Mus musculus Pinlyp (phospholipase A2 inhibitor and Ly6/PLAUR domain-containing protein)

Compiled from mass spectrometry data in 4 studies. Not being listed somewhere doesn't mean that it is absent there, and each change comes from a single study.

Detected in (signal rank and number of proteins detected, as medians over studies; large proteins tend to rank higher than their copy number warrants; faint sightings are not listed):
• saliva [rank 1800 of 2700 (1 study)]

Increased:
• proximal tubule megalin deletion vs Cre-negative control, before cardiac arrest and CPR, in 24 h urine collections from adult LRP2(fl/fl);apoE-Cre mice: 12-fold (n=2)

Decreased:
• 4F mini-oocytes (day 21) vs in vivo fully grown oocytes, in oocyte-like cells (mini-oocytes) induced in culture from mouse embryonic stem cells vs fully grown oocytes collected from ovaries of mice: 2.8-fold (n=3)
• imiquimod with vehicle gel vs vehicle gel only, in back skin of adult mice: 3.5-fold (n=6)